SCO5605 Uncharacterized protein in Streptomyces coelicolor

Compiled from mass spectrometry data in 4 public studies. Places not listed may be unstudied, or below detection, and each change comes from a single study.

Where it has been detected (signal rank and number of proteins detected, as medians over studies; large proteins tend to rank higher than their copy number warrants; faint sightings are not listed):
• cultured cells | rank 960 of 1900 (4 studies, 250 to 1100)

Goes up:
• mycelium of Streptomyces coelicolor M145 from batch fermentations | 41 h vs 29 h after inoculation (after vs before phosphate depletion) | 2.1x (n=3)
• Streptomyces coelicolor A3(2) scbA deletion strains grown on solid 79NG medium | atrA overexpression vs empty vector, both in scbA deletion strain, 27 h | 2.3x (n=3)

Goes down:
• Streptomyces coelicolor colonies grown on SFM agar | strain 2H1A vs wild type | 2.7x (n=3)
• Streptomyces coelicolor colonies grown on SFM agar | strain 2H1I vs wild type | 2.6x (n=3)
• Streptomyces coelicolor colonies grown on SFM agar | strain 8H1B vs wild type | 1.8x (n=3)
• Streptomyces coelicolor colonies grown on SFM agar | strain 9H1A vs wild type | 2.3x (n=3)
• Streptomyces coelicolor colonies grown on SFM agar | strain 9H1B vs wild type | 1.8x (n=3)